**At4g13615, At4g13612, Arabidopsis thaliana**

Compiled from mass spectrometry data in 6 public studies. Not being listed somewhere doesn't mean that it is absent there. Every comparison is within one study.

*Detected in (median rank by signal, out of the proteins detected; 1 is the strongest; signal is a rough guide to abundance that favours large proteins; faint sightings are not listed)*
- whole plant: no. 1500 of 4500 (2 studies, 570 to 2300)
- seedling: no. 2500 of 5200 (2 studies, 720 to 4300)

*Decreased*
- cycloheximide (24 h) vs no cycloheximide (24 h), wild type, in 15-day-old Arabidopsis thaliana Col-0 seedlings grown on MS agar with 1% sucrose: 2-fold (n=5)

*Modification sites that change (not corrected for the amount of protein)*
- K48 ubiquitination (K-ε-GG) (AT4G13615): dexamethasone (10 µM, 6 h, VND7 induction) vs mock, in VND7-VP16-GR line, in 10-day-old Arabidopsis thaliana seedlings: 3-fold higher (n=4)
- K49 ubiquitination (K-ε-GG) (AT4G13615): dexamethasone (10 µM, 6 h, VND7 induction) vs mock, in VND7-VP16-GR line, in 10-day-old Arabidopsis thaliana seedlings: 2.5-fold higher (n=4)